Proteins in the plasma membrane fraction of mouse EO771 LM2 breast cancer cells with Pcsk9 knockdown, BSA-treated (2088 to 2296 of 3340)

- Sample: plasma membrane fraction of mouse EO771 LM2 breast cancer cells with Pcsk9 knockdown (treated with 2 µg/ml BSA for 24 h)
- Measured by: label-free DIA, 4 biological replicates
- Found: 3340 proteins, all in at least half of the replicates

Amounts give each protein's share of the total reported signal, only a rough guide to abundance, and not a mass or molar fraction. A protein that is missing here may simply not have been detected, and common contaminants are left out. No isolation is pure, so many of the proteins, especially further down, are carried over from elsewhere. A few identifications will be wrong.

0610012G03Rik: 49 ppm; Nrp2: 49 ppm; Xrn2: 49 ppm; Degs1: 49 ppm; Fam91a1: 49 ppm; Usp24: 49 ppm; Ttc1: 49 ppm; Hdac1: 49 ppm; Zmpste24: 49 ppm; Map2k4: 49 ppm; Pfkm: 49 ppm; Pxn: 49 ppm; Pafah1b2: 49 ppm; Trip12: 49 ppm; Trappc2l: 49 ppm; Slc20a2: 48 ppm.
Csnk2a2: 48 ppm; Acadvl: 48 ppm; Blvrb: 48 ppm; Alg5: 48 ppm; Spry4: 48 ppm; Manf: 48 ppm; Agfg2: 48 ppm; Tmtc3: 48 ppm; Myd88: 48 ppm; Ube2r2: 48 ppm; Cers2: 48 ppm; Trappc5: 48 ppm; Ppp2r5e: 48 ppm; Acsl4: 48 ppm; Pacsin3: 48 ppm; Supt5h: 48 ppm.
Eif5: 48 ppm; Edf1: 48 ppm; Dst: 48 ppm; Tradd: 48 ppm; Crim1: 47 ppm; Cul2: 47 ppm; Swap70: 47 ppm; Arl3: 47 ppm; Atp11c: 47 ppm; Erap1: 47 ppm; Atxn2l: 47 ppm; Nif3l1: 47 ppm; Def6: 47 ppm; Hacd3: 47 ppm; Romo1: 47 ppm; Atp5mk: 47 ppm.
Ddx20: 47 ppm; Tmem50a: 46 ppm; Ptms: 46 ppm; Gng7: 46 ppm; Zw10: 46 ppm; Nop58: 46 ppm; Ppp6c: 46 ppm; Ago2: 46 ppm; Msh6: 46 ppm; Ide: 46 ppm; Exosc8: 46 ppm; Washc2: 46 ppm; Dis3: 46 ppm; Adissp: 46 ppm; Timm23: 46 ppm; Snap29: 46 ppm.
Aamp: 46 ppm; Dock10: 46 ppm; Gfpt1: 46 ppm; Akt1: 46 ppm; Atp6v1f: 46 ppm; Ccdc124: 46 ppm; Armc8: 45 ppm; Tap1: 45 ppm; Lrrc8e: 45 ppm; Spag7: 45 ppm; Dhcr24: 45 ppm; Ripor1: 45 ppm; Srrm2: 45 ppm; Rfc3: 45 ppm; Mib1: 45 ppm; Frmd6: 45 ppm.
Kif23: 45 ppm; Erbb2: 45 ppm; Mms19: 45 ppm; Osbpl5: 45 ppm; Tmem181a: 45 ppm; Ap3d1: 45 ppm; Pcdhgc5: 45 ppm; Bcat2: 45 ppm; Sft2d2: 45 ppm; Cdc34: 44 ppm; Ube2f: 44 ppm; Slc7a3: 44 ppm; Mtarc2: 44 ppm; Il6ra: 44 ppm; Asah1: 44 ppm; Ddi2: 44 ppm.
Fen1: 44 ppm; Ndfip2: 44 ppm; Pld3: 44 ppm; Ppp3r1: 44 ppm; Nploc4: 44 ppm; Exoc3: 44 ppm; Clip2: 44 ppm; Nrbp1: 44 ppm; Col4a2: 44 ppm; Pycr1: 44 ppm; Nt5c2: 44 ppm; Taok1: 44 ppm; Gypc: 44 ppm; Tmem184b: 44 ppm; Slc25a17: 44 ppm; Washc4: 44 ppm.
Kdelr3: 44 ppm; Yipf5: 44 ppm; Emc3: 44 ppm; Col3a1: 43 ppm; Gtf2f1: 43 ppm; Nae1: 43 ppm; Pon3: 43 ppm; Mtss1: 43 ppm; Usp4: 43 ppm; Nemf: 43 ppm; Eps8l2: 43 ppm; Rnmt: 43 ppm; Ecscr: 43 ppm; Trappc3: 43 ppm; Slc9a3r2: 43 ppm; Gpd1l: 43 ppm.
Arhgap17: 43 ppm; Pxdn: 43 ppm; Aurkb: 43 ppm; Bub1b: 43 ppm; Relch: 43 ppm; Pomp: 43 ppm; Lrrc58: 43 ppm; Fam171a2: 43 ppm; Actr10: 43 ppm; Usp15: 43 ppm; Odr4: 43 ppm; Smn1: 43 ppm; Osbp: 43 ppm; Rnf114: 43 ppm; Cnot9: 42 ppm; Srrt: 42 ppm.
Pcyox1l: 42 ppm; Eml1: 42 ppm; Ube2q1: 42 ppm; Thada: 42 ppm; Itfg1: 42 ppm; Nfs1: 42 ppm; Smarce1: 42 ppm; Csnk1g2: 42 ppm; Hcfc1: 42 ppm; Stx2: 42 ppm; C2cd5: 42 ppm; Rufy1: 42 ppm; Acsl1: 42 ppm; Decr2: 42 ppm; Ppp2r5a: 42 ppm; Mesd: 42 ppm.
Eif2b5: 42 ppm; Uba3: 42 ppm; Ogt: 42 ppm; Tgm2: 42 ppm; Uncharacterized protein C1orf198 homolog (Q8C3W1): 42 ppm; Eml2: 42 ppm; Drg1: 42 ppm; Slc25a13: 41 ppm; Dtd1: 41 ppm; Uchl4/Uchl3: 41 ppm; Grn: 41 ppm; Sipa1l2: 41 ppm; Fubp3: 41 ppm; U2af2: 41 ppm; Pwp1: 41 ppm; Tap2: 41 ppm.
Supt16h: 41 ppm; Htatip2: 41 ppm; Dnajb2: 41 ppm; Chchd3: 41 ppm; Iqgap3: 41 ppm; Me2: 41 ppm; Snrpd2: 41 ppm; S100a4: 41 ppm; Ftsj3: 41 ppm; Met: 41 ppm; Mtrex: 41 ppm; Ythdf1: 41 ppm; Rspry1: 41 ppm; Idh2: 41 ppm; Gtf2e1: 40 ppm; Naa20: 40 ppm.
Pgls: 40 ppm; Nubp2: 40 ppm; Pik3r2: 40 ppm; Gatm: 40 ppm; Fam98b: 40 ppm; Polr2h: 40 ppm; Tst: 40 ppm; Tram1: 40 ppm; Psmd4: 40 ppm; Abcc5: 40 ppm; Exosc7: 40 ppm; Rab8b: 40 ppm; Ostc: 40 ppm; Sgcb: 40 ppm; Vsig10: 40 ppm; Uba6: 40 ppm.
Sod2: 40 ppm.